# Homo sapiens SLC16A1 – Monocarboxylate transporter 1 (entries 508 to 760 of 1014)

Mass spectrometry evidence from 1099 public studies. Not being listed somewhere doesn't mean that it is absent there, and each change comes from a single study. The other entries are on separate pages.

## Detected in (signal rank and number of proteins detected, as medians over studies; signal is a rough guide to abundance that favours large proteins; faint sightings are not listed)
- fibroblasts	#2700 of 6000 (4 studies, 1700 to 4500)
- KBM-7 cells	#3000 of 7500 (1 study)
- mesangial cells	#2900 of 6800 (1 study)
- WaGa cells (Homo sapiens with Merkel cell polyomavirus)	#2300 of 4200 (1 study)
- brain	#2700 of 5700 (2 studies, 2500 to 2800)
- Ewing sarcoma xenograft tumors (Homo sapiens with Mus musculus)	#2600 of 5600 (1 study)
- KURAMOCHI cells	#2500 of 5100 (1 study)
- myocardium	#1900 of 2800 (1 study)
- A2780 cells	#3000 of 7300 (3 studies, 1600 to 4100)
- WPMY-1 cells	#2000 of 3100 (1 study)
- Caco-2 cells (Homo sapiens with Severe acute respiratory syndrome coronavirus 2)	#2600 of 5200 (3 studies, 2300 to 2800)
- CD8+ T cells	#1900 of 2900 (1 study)
- colorectal adenoma	#2600 of 5200 (2 studies, 2300 to 2800)
- SUM159PT cells	#2700 of 5600 (4 studies, 910 to 3400)
- anterior lens capsule	#2700 of 5500 (1 study)
- brain organoids (Homo sapiens with Oropouche virus)	#2600 of 5200 (1 study)
- testis	#2800 of 5700 (1 study)
- monocyte-derived macrophages	#2800 of 5800 (4 studies, 2600 to 3000)
- K029A cells	#2900 of 6300 (1 study)
- synovial membrane	#3100 of 7000 (1 study)
- kidney	#2700 of 5400 (2 studies, 2200 to 3200)
- Merkel cell carcinoma xenograft tumor (Homo sapiens with Mus musculus)	#3800 of 11000 (1 study)
- pancreatic duct-like organoids	#2400 of 4200 (1 study)
- SeAx cells	#2200 of 3500 (1 study)
- PANC-1 cells	#3200 of 7200 (4 studies, 2800 to 3700)
- bone marrow mesenchymal stem cells	#3100 of 7100 (1 study)
- Mast97 cells	#3500 of 8700 (1 study)
- prostate tumor orthograft (Homo sapiens with Mus musculus)	#2000 of 3000 (1 study)
- foreskin fibroblasts	#3200 of 7200 (1 study)
- iPSC-derived midbrain dopaminergic neurons	#3100 of 6800 (2 studies, 2800 to 3400)
- SK-N-SH cells (Homo sapiens with West Nile virus)	#2100 of 3200 (1 study)
- urothelial cells	#3300 of 7500 (1 study)
- hTERT RPE-1 cells	#3200 of 7100 (3 studies, 1900 to 4200)
- jejunal enterocytes	#3000 of 6200 (1 study)
- Calu-3 cells	#3300 of 7400 (2 studies, 2500 to 4100)
- jejunal mucosa	#3100 of 6400 (1 study)
- frontal cortex	#2500 of 4100 (3 studies, 930 to 4300)
- CA1 region of hippocampus	#2800 of 5300 (1 study)
- choroid plexus organoids	#3100 of 6300 (1 study)
- pericytes	#3100 of 6500 (1 study)
- giant cell tumor of bone cells	#3300 of 7000 (1 study)
- kidney cortex	#2200 of 3100 (1 study)
- HK-2 cells (Homo sapiens with Severe acute respiratory syndrome coronavirus 2)	#2600 of 4300 (1 study)
- CaOV3 cells	#2800 of 5000 (1 study)
- IGROV1 cells	#2800 of 5200 (1 study)
- iPSC-derived endothelial cells	#3300 of 6700 (1 study)
- urothelial cells (Homo sapiens with BK polyomavirus)	#3500 of 7500 (1 study)
- cervical squamous cell carcinoma cells	#3200 of 6300 (1 study)
- EA.hy926 cells	#3600 of 7900 (2 studies, 3400 to 3700)
- hematopoietic stem cells	#2400 of 3500 (1 study)
- Calu-3 cells (Homo sapiens with Severe acute respiratory syndrome coronavirus 2)	#3500 of 7400 (4 studies, 2600 to 4700)
- MDA-MB-231 cells	#3400 of 7200 (2 studies, 2100 to 4700)
- bone marrow mesenchymal progenitor cells	#2400 of 3500 (1 study)
- induced regulatory T cells	#2400 of 3500 (1 study)
- adrenal gland	#3300 of 6300 (1 study)
- A549 cells (Homo sapiens with Human adenovirus C serotype 5)	#3100 of 5600 (1 study)
- pericytes (Homo sapiens with Severe acute respiratory syndrome coronavirus 2)	#3300 of 6500 (1 study)
- cultured adipocytes	#3200 of 6000 (1 study)
- white matter	#3000 of 5200 (2 studies, 2200 to 3800)
- low-grade serous ovarian carcinoma cell lines	#3100 of 5500 (1 study)
- SK-MEL-239 cells	#2900 of 4700 (1 study)
- bile duct	#2800 of 4600 (1 study)
- pericytes (Homo sapiens with Human immunodeficiency virus 1 with Severe acute respiratory syndrome coronavirus 2)	#3400 of 6500 (1 study)
- adipocytes	#2600 of 3700 (2 studies, 2100 to 3100)
- MelJuSo cells	#3000 of 5000 (2 studies, 1500 to 4500)
- urothelial tumoroids	#2600 of 3800 (1 study)
- entorhinal cortex	#2900 of 4800 (1 study)
- HFF-1 cells (Homo sapiens with Human betaherpesvirus 5)	#3000 of 5100 (1 study)
- pleura	#3200 of 5500 (1 study)
- colorectal tumor	#4300 of 10000 (1 study)
- cholangiocytes	#3800 of 7500 (1 study)
- cancer cell lines	#3600 of 6900 (2 studies, 3600 to 3700)
- acute myeloid leukemia cells	#2900 of 4300 (1 study)
- urinary bladder	#3000 of 4600 (1 study)
- ovarian tumor	#3800 of 7300 (3 studies, 1800 to 4300)
- SNU-423 cells	#3600 of 6600 (1 study)
- MAST109 cells	#4200 of 8700 (1 study)
- lung tumor	#3700 of 6800 (2 studies, 2900 to 4500)
- Capan-2 cells	#3100 of 4900 (1 study)
- MDA-MB-468 cells	#3800 of 6700 (3 studies, 1400 to 4400)
- OPM-2 cells	#4200 of 8100 (1 study)
- transplanted colon organoids	#3200 of 4700 (1 study)
- dermal microvascular endothelial cells	#3800 of 6700 (2 studies, 2900 to 4800)
- A549-hACE2 cells	#3900 of 6700 (1 study)
- A549-hACE2 cells (Homo sapiens with Severe acute respiratory syndrome coronavirus 2)	#3900 of 6700 (1 study)
- peripheral blood mononuclear cells	#3900 of 6600 (1 study)
- SU.86.86 cells	#4200 of 7900 (1 study)
- Panc 10.05 cells	#3600 of 5500 (1 study)
- NIH:OVCAR-3 cells	#3400 of 4900 (1 study)
- TEX cells	#4000 of 6800 (1 study)
- luminal progenitor cells	#3700 of 5800 (1 study)
- osteoblasts	#4100 of 7100 (1 study)
- HCCLM3 cells	#3800 of 5800 (1 study)
- Hep3B2.1-7 cells	#4000 of 6600 (1 study)
- tumor	#4000 of 6200 (1 study)
- COR-L24 cells	#4700 of 8500 (1 study)
- CD34+ hematopoietic stem/progenitor cells	#4400 of 7000 (1 study)
- pancreatic tumor	#4800 of 8200 (2 studies, 4000 to 5500)
- fibroblasts (Homo sapiens with Murine respirovirus)	#4500 of 7300 (1 study)
- Flp-In 293 cells	#4700 of 7700 (1 study)
- OCI-Ly1 cells	#4800 of 7900 (1 study)
- mobilized peripheral blood CD34+ cells	#4900 of 8300 (1 study)
- BJ-5ta cells	#4400 of 6400 (1 study)
- MCF7 and T47D cells	#4700 of 7400 (1 study)
- renal proximal tubular epithelial cells	#4800 of 7500 (1 study)
- renal proximal tubular epithelial cells (Homo sapiens with BK polyomavirus)	#4800 of 7500 (1 study)
- breast	#4600 of 6600 (2 studies, 4000 to 5100)
- HFFF-TERT fibroblasts (Homo sapiens with human cytomegalovirus)	#4800 of 7300 (1 study)
- H441 cells	#4900 of 7600 (1 study)
- fibroblasts (Homo sapiens with human cytomegalovirus)	#4600 of 6600 (1 study)
- HFFF2 cells	#4700 of 6700 (1 study)
- cultured breast cell line	#4800 of 6900 (1 study)
- organotypic epidermis	#4700 of 6700 (1 study)
- leukemic stem/progenitor cells	#5100 of 7800 (1 study)
- NCI-H660 cells	#6000 of 9500 (1 study)
- HFFF-TERT fibroblasts (Homo sapiens with Human betaherpesvirus 5)	#5400 of 7800 (1 study)
- iPSC-derived macrophages	#6400 of 9100 (1 study)

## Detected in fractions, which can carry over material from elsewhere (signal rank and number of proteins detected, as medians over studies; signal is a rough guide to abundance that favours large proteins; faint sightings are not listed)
- IMR-5 cells, plasma membrane	#27 of 4500 (1 study)
- Kelly cells, plasma membrane	#37 of 3400 (1 study)
- SK-OV-3 cells, extracellular vesicles	#23 of 1200 (1 study)
- SH-SY5Y cells, plasma membrane	#47 of 4600 (1 study)
- glioma cells, extracellular vesicles	#26 of 980 (1 study)
- K562 cells, extracellular vesicles	#36 of 1700 (2 studies, 9 to 63)
- NBL-S cells, plasma membrane	#67 of 4800 (1 study)
- N/TERT keratinocytes, cell surface	#56 of 2800 (1 study)
- ARPE-19 cells, early endosomes	#60 of 2600 (1 study)
- SK-N-BE(2)-C cells, plasma membrane	#89 of 4900 (1 study)
- neuroblastoma xenograft, plasma membrane	#92 of 4300 (1 study)
- OVCAR-8 cells, cell surface	#54 of 1300 (1 study)
- Expi293F cells, extracellular vesicles	#81 of 2900 (1 study)
- NLF cells, plasma membrane	#100 of 4300 (1 study)
- PC-3 cells, extracellular vesicles	#46 of 830 (2 studies, 32 to 59)
- LAPC-4 cells, extracellular vesicles	#130 of 5600 (1 study)
- lung adenocarcinoma cell lines, membranes	#83 of 2200 (1 study)
- H1299 cells, extracellular vesicles	#45 of 640 (1 study)
- MCF-12F cells, mitochondria	#91 of 2100 (1 study)
- Ewing sarcoma xenograft tumors, plasma membrane (Homo sapiens with Mus musculus)	#90 of 1800 (1 study)
- induced pluripotent stem cells, mitochondria-enriched membranes	#130 of 3300 (1 study)
- COLO 205 cells, extracellular vesicles	#100 of 2100 (1 study)
- ARPE-19 cells, extracellular vesicles	#93 of 1700 (1 study)
- glioblastoma cells, mitochondria-associated membranes	#200 of 7500 (1 study)
- 786-O cells, extracellular vesicles	#61 of 690 (1 study)
- NCCIT cells, membranes	#140 of 3400 (1 study)
- rhabdomyosarcoma cells, membranes	#160 of 4500 (1 study)
- HEK293T cells, extracellular vesicles	#120 of 2300 (4 studies, 110 to 650)
- SHEP21N cells, membranes	#140 of 3200 (1 study)
- SK-N-AS cells, plasma membrane	#170 of 4400 (1 study)
- skin fibroblasts, extracellular vesicles	#61 of 520 (1 study)
- LoVo cells, extracellular vesicles	#130 of 2000 (1 study)
- HCT116 cells, extracellular vesicles	#120 of 1800 (1 study)
- MIA PaCa-2 cells, cell surface	#110 of 1300 (1 study)
- NGP cells, plasma membrane	#220 of 5500 (1 study)
- SUP-B15 cells, cell surface	#150 of 2300 (1 study)
- HT-29 cells, extracellular vesicles	#170 of 2300 (1 study)
- SEM cells, cell surface	#180 of 2400 (1 study)
- PANC-1 cells, cell surface	#140 of 1400 (1 study)
- HT-1197 cells, amyloid fraction	#140 of 1500 (1 study)
- HAP1 cells, mitochondria	#220 of 2700 (1 study)
- SW480 cells, extracellular vesicles	#170 of 1600 (2 studies, 61 to 280)
- ARPE-19 cells, late endosomes	#210 of 2400 (1 study)
- myeloma cell lines, cell surface	#120 of 850 (1 study)
- cardiac progenitor cells, extracellular vesicles	#150 of 1100 (2 studies, 4 to 290)
- BxPC-3 cells, extracellular vesicles (Homo sapiens with Rattus norvegicus)	#140 of 960 (1 study)
- B-ALL cell lines, cell surface	#120 of 750 (1 study)
- PNT2 cells, membranes	#240 of 3000 (1 study)
- C91/PL cells, virions (Homo sapiens with Human T-lymphotropic virus 1)	#200 of 2100 (1 study)
- HEK293 cells, mitochondria	#270 of 3400 (5 studies, 130 to 640)
- HCT116 cells, membranes	#260 of 3100 (2 studies, 200 to 320)
- BV-173 cells, cell surface	#240 of 2500 (1 study)
- DOK cells, migrasomes	#220 of 2300 (1 study)
- U2OS cells, mitochondria-enriched membranes	#300 of 3900 (1 study)
- TOM-1 cells, cell surface	#240 of 2300 (1 study)
- cerebral cortex, microvessels	#380 of 6100 (1 study)
- BxPC-3 cells, extracellular vesicles	#130 of 650 (1 study)
- SH-SY5Y cells, cell surface	#260 of 2300 (1 study)
- pancreatic stellate cells, cell surface	#220 of 1800 (1 study)
- RPMI 8226 cells, cell surface	#290 of 2900 (2 studies, 230 to 350)
- HEK293T cells, lysosomes	#280 of 2700 (1 study)
- brain microvascular endothelial cells, extracellular vesicles (Homo sapiens with Escherichia coli)	#190 of 1200 (1 study)
- NB-EBC1 cells, plasma membrane	#400 of 5000 (1 study)
- HEK293T cells, mitochondria	#300 of 2800 (2 studies, 180 to 420)
- Caco-2 cells, membranes	#300 of 2600 (1 study)
- Caco-2 cells, extracellular vesicles	#240 of 1700 (1 study)
- kidney organoids, cellular fraction	#370 of 4100 (1 study)
- retinal pigment epithelium, mitochondria-enriched fraction	#380 of 4100 (1 study)
- brain microvascular endothelial cells, extracellular vesicles	#240 of 1500 (1 study)
- REH cells, cell surface	#290 of 2300 (1 study)
- umbilical vein endothelial cells, mitochondria	#330 of 2900 (1 study)
- BEL-1 cells, cell surface	#310 of 2300 (1 study)
- K562 cells, mitochondria	#360 of 3100 (1 study)
- HUVEC, extracellular matrix deposit	#270 of 1700 (1 study)
- RL95-2 cells, extracellular vesicles	#260 of 1400 (1 study)
- HF-TERT fibroblasts, cell surface (Homo sapiens with human cytomegalovirus)	#280 of 1700 (1 study)
- PANC-1 cells, extracellular vesicles	#350 of 2500 (1 study)
- ARH-77 cells, cell surface	#340 of 2500 (1 study)
- MCF10A cells, extracellular vesicles	#270 of 1500 (2 studies, 53 to 490)
- HEK293 cells, polysome fractions 9-10	#370 of 2900 (1 study)
- BJAB cells, cell surface	#220 of 940 (1 study)
- U2OS cells, mitochondrial membranes	#440 of 3600 (1 study)
- PLB-985 cells, extracellular vesicles (Homo sapiens with Aspergillus fumigatus)	#300 of 1500 (1 study)
- retina, RIPA buffer extract	#530 of 4600 (1 study)
- ascites, extracellular vesicles	#300 of 1500 (1 study)
- RS4;11 cells, cell surface	#400 of 2600 (1 study)
- virions (Zaire ebolavirus with Homo sapiens)	#460 of 3300 (1 study)
- KOPN-8 cells, cell surface	#380 of 2100 (1 study)
- apoptotic bodies, extracellular vesicles	#390 of 2200 (1 study)
- myoblasts, membranes	#450 of 3000 (1 study)
- HEK293 cells, polysome fractions 11-20	#400 of 2300 (1 study)
- HEK293 cells, exported nanoparticle-condensate complexes	#420 of 2500 (1 study)
- PLB-985 cells, extracellular vesicles	#330 of 1500 (1 study)
- MM.1S cells, cell surface	#450 of 2900 (1 study)
- T128 cells, cell surface	#440 of 2800 (1 study)
- monocyte-derived macrophages, cell surface	#250 of 890 (1 study)
- iPSC-derived astrocytes, extracellular vesicles	#520 of 3600 (1 study)
- MIHA cells, extracellular vesicles	#370 of 1800 (1 study)
- HEK293F cells, microsomes	#530 of 3500 (1 study)
- HEK293T cells, FUS droplets	#440 of 2400 (1 study)
- umbilical vein endothelial cells, mitochondria (Homo sapiens with Acinetobacter baumannii)	#460 of 2600 (1 study)
- A549 cells, early endosomes (Homo sapiens with Influenza A virus)	#780 of 7400 (1 study)
- red blood cells, membranes	#300 of 1100 (1 study)
- K562 cells, mitochondria insoluble fraction	#480 of 2700 (1 study)
- kidney organoids, extracellular matrix	#550 of 3500 (1 study)
- iPSC-derived astrocytes, extracellular vesicles (Homo sapiens with JC polyomavirus)	#580 of 3600 (1 study)
- Jurkat cells, extracellular vesicles	#630 of 4100 (2 studies, 420 to 830)
- SH-SY5Y cells, extracellular neuromelanin-like granules	#420 of 1900 (1 study)
- MOLM-14 cells, extracellular vesicles	#540 of 2800 (1 study)
- HEK293T cells, gel filtration complex fractions	#410 of 1500 (1 study)
- L363 cells, cell surface	#580 of 3000 (1 study)
- AMO-1 cells, cell surface	#560 of 2600 (3 studies, 490 to 600)
- adipocytes, mitochondria	#490 of 2000 (1 study)
- MRC-5 cells, membranes	#600 of 2800 (1 study)
- P493-6 cells, membranes	#600 of 2700 (1 study)
- HEK293T cells, microsomes	#920 of 6400 (1 study)
- IMR-90 cells, soluble fraction	#990 of 7100 (1 study)
- EBV B lymphoblastoid cells, cell surface	#620 of 2700 (1 study)
- HEK293 cells, culture medium	#610 of 2500 (1 study)
- A549 cells, late endosomes (Homo sapiens with Influenza A virus)	#1000 of 7200 (1 study)
- T47D cells, mitochondria	#560 of 2100 (1 study)
- fibroblasts, mitochondria-enriched membranes	#710 of 3100 (1 study)
- HEK293T cells, REEP5-positive ER membrane vesicles	#800 of 3700 (1 study)
- plasma cells, cell surface	#830 of 3500 (1 study)
- SH-SY5Y cells, mitochondria	#780 of 3000 (1 study)
- MDS-L cells, nucleus	#710 of 2400 (1 study)
- HCT116 cells, nucleus	#990 of 4700 (1 study)
- Huh7 cells, cytoplasm	#1100 of 5700 (1 study)
- LNCaP cells, extracellular vesicles	#990 of 3800 (1 study)
- 16HBE14o- cells, microvesicles (Homo sapiens with Mycobacteroides abscessus)	#1100 of 4500 (1 study)
- K562 cells, lysosomes	#1000 of 3700 (1 study)
- HEK293 cells, soluble fraction	#1100 of 4300 (1 study)
- vascular smooth muscle cells, extracellular vesicles	#1100 of 3900 (1 study)
- spinal cord, synaptoneurosomes	#1300 of 5500 (1 study)
- 16HBE14o- cells, microvesicles	#1100 of 3800 (1 study)
- HEK293 cells, nucleoplasm	#1100 of 4000 (1 study)